## Proteins co-purifying with FLAG-tagged wild-type HSP70-1 from roots of Arabidopsis thaliana fei1 fei2 seedlings

FEI1 and FEI2 are receptor-like kinases needed for normal cell wall deposition, and roots of fei1 fei2 double mutants stop growing and swell on medium with high sucrose or salt. HSP70-1 is a cytosolic heat shock protein 70 chaperone whose semi-dominant shou5 alleles suppress this phenotype. Here a FLAG-tagged wild-type HSP70-1 was expressed in the fei1 fei2 background, and seedlings were grown on 1% sucrose and then moved to 4.5% sucrose. Native root extracts were captured on anti-FLAG beads, eluted with 3xFLAG peptide, and compared with the same pull-down from fei1 fei2 roots without the tagged protein.

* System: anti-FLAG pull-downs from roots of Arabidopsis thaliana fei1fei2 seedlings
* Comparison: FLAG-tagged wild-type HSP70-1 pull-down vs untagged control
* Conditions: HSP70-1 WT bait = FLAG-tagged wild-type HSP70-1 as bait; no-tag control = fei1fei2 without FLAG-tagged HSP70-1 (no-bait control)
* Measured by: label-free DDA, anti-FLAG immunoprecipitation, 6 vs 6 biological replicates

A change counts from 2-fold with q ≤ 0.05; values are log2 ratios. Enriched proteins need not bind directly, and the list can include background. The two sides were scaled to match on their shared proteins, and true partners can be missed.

Of 1728 proteins compared, 70 were enriched.

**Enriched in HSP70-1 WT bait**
* Heat shock 70 kDa protein 1 (HSP70-1); +6.7, 6/6 agree
* Clathrin heavy chain 1 (CHC1); +6.5, 6/6 agree
* Heat shock cognate protein 70-1 (HSC70-1); +5.9, 6/6 agree
* Probable clathrin assembly protein At4g32285 (At4g32285); +5.0, 6/6 agree
* Fes1A (FES1A); +3.8, 6/6 agree
* Heat shock 70 kDa protein 2 (HSP70-2/HSP70-18); +3.3, 6/6 agree
* AT3g02420/F16B3_5 (At3g02420); +2.6, 6/6 agree
* Heat shock 70 kDa protein 4 (HSP70-4); +2.5, 6/6 agree
* Protein BOBBER 1 (BOB1); +2.4, 6/6 agree
* Chaperone protein dnaJ 2 (ATJ2); +2.3, 6/6 agree
* Glyceraldehyde-3-phosphate dehydrogenase GAPC1, cytosolic (GAPC1); +2.1, 6/6 agree
* Heat shock 70 kDa protein 3 (HSP70-3); +2.1, 6/6 agree
* 26S proteasome regulatory subunit 6B homolog (RPT3); +2.0, 6/6 agree
* AP-2 complex subunit alpha-1 (ALPHA-ADR/ALPHAC-AD); +1.9, 6/6 agree
* Clathrin light chain 2 (CLC2); +1.9, 6/6 agree
* AT4g23680/F9D16_150 (At4g23680); +1.9, 6/6 agree
* Cytochrome P450 705A5 (CYP705A5); +1.9, 6/6 agree
* 26S proteasome non-ATPase regulatory subunit 11 homolog (RPN6); +1.8, 6/6 agree
* Actin-depolymerizing factor 3 (ADF3); +1.7, 6/6 agree
* Mitochondrial import receptor subunit TOM40-1 (TOM40-1); +1.7, 6/6 agree
* Dihydrolipoyllysine-residue acetyltransferase component 2 of pyruvate dehydrogenase complex, mitochondrial (At3g13930); +1.6, 6/6 agree
* Protein RISC-INTERACTING CLEARING 3'-5' EXORIBONUCLEASE 1 (RICE1); +1.6, 6/6 agree
* Cytochrome P450 708A2 (CYP708A2); +1.5, 6/6 agree
* 26S proteasome regulatory subunit 10B homolog A (RPT4A); +1.5, 6/6 agree
* Major latex protein, putative (MLP4); +1.5, 6/6 agree
* 26S proteasome non-ATPase regulatory subunit 8 homolog A (RPN12A); +1.5, 6/6 agree
* Major latex protein-like (At3g26460); +1.4, 6/6 agree
* Cytochrome P450 81F4 (CYP81F4); +1.3, 6/6 agree
* UDP-N-acetylglucosamine diphosphorylase 1 (GLCNAC1PUT1/GLCNAC1PUT2); +1.3, 6/6 agree
* Ras-related protein RABB1b (RABB1B); +1.3, 6/6 agree
* Mitochondrial uncoupling protein 1 (PUMP1); +1.3, 6/6 agree
* Chaperone protein dnaJ 3 (ATJ3); +1.3, 6/6 agree
* 26S proteasome non-ATPase regulatory subunit 13 homolog A (RPN9A); +1.3, 6/6 agree
* Beta-adaptin-like protein B (BETAB-AD); +1.3, 6/6 agree
* Thiol protease aleurain-like (At3g45310); +1.2, 6/6 agree
* Ras-related protein RABD1 (RABD1); +1.2, 6/6 agree
* 26S proteasome regulatory subunit 6A homolog A (RPT5A/RPT5B); +1.2, 6/6 agree
* Methylesterase 3 (MES3); +1.2, 5/5 agree
* 26S proteasome non-ATPase regulatory subunit 1 homolog A (RPN2A); +1.2, 6/6 agree
* Chalcone--flavanone isomerase 1 (CHI1); +1.2, 6/6 agree
* soluble epoxide hydrolase (F24M12.40); +1.2, 5/5 agree
* Probable S-adenosylmethionine-dependent methyltransferase At5g37990 (At5g37990); +1.2, 6/6 agree
* AT4G23670 protein (At4g23670); +1.2, 6/6 agree
* Ras-related protein RABD2c (RABD2C); +1.1, 6/6 agree
* AT3g17020/K14A17_14 (At3g17020); +1.1, 6/6 agree
* Profilin-2 (PRF2); +1.1, 6/6 agree
* 26S proteasome regulatory subunit 8 homolog A (RPT6A); +1.1, 6/6 agree
* Protein RISC-INTERACTING CLEARING 3'-5' EXORIBONUCLEASE 2 (RICE2); +1.1, 5/5 agree
* Uncharacterized protein At2g38710 (At2g38710); +1.1, 6/6 agree
* AP-4 complex subunit mu (AP4M); +1.1, 6/6 agree
* 26S proteasome non-ATPase regulatory subunit 6 homolog (RPN7); +1.1, 6/6 agree
* Major latex protein, putative (At3g26450); +1.1, 6/6 agree
* At1g45200 (TLL1); +1.1, 6/6 agree
* UDP-glucuronic acid decarboxylase 4 (UXS4); +1.1, 6/6 agree
* Reticulon-like protein B5 (RTNLB5/RTNLB6); +1.0, 6/6 agree
* GDP-mannose 4,6 dehydratase 2 (MUR1); +1.0, 6/6 agree
* UMP-CMP kinase 3 (UMK3); +1.0, 6/6 agree
* Prohibitin-3, mitochondrial (PHB3/PHB4); +1.0, 6/6 agree
* Coatomer subunit beta-2 (At4g31490/At4g31480); +1.0, 5/5 agree
* Pyruvate, phosphate dikinase 1, chloroplastic (PPDK); +1.0, 6/6 agree
* Aminoacylase-1 (At4g38220); +1.0, 6/6 agree
* 26S proteasome regulatory subunit 7 homolog A (RPT1A); +1.0, 6/6 agree
* MLP-like protein 43 (MLP43); +1.0, 5/5 agree
* Probable xyloglucan endotransglucosylase/hydrolase protein 7 (XTH7); +1.0, 6/6 agree

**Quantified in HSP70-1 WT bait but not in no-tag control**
* Putative clathrin assembly protein At2g01600 (At2g01600); 6/6 replicates
* Clathrin heavy chain 2 (CHC2); 6/6 replicates
* Putative clathrin assembly protein At2g25430 (At2g25430); 6/6 replicates
* DNAJ heat shock family protein (At4g28480); 6/6 replicates
* TOM1-like protein 9 (TOL9); 6/6 replicates
* Nucleotidylyl transferase superfamily protein (At3g27610); 5/6 replicates

Besides the bait, the most enriched proteins are clathrin heavy chain 1, the cognate HSC70-1 and a clathrin assembly protein. A clathrin light chain and an AP-2 adaptor subunit are also enriched, which fits the known role of HSP70 cognates in uncoating clathrin-coated vesicles. Co-chaperones such as FES1A, DnaJ-family proteins and BOBBER1, as well as 26S proteasome regulatory subunits, are also enriched. Other HSP70 isoforms are very similar in sequence to the bait, so part of their apparent enrichment may come from peptides they share with it rather than from co-purification.